== CITED4 Cbp/p300-interacting transactivator 4, Homo sapiens ==

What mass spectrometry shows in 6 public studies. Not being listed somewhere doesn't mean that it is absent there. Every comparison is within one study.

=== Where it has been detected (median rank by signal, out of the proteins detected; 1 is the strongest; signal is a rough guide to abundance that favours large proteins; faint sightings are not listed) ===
  A375 cells — #3800 of 7200 (2 studies, 2100 to 5500)
  HUVEC-CS cells — #3700 of 5900 (1 study)
  skin organoid epidermis — #4800 of 7100 (1 study)

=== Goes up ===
  RMC-7977 (24 h) vs DMSO [human PANC-1 pancreatic cancer cells]: 2x (n=3)
  RMC-7977 (168 h) vs DMSO [human PANC-1 pancreatic cancer cells]: 2x (n=3)

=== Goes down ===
  Semliki Forest virus infection vs mock [human THP-1 cells]: quantified only in mock (n=4)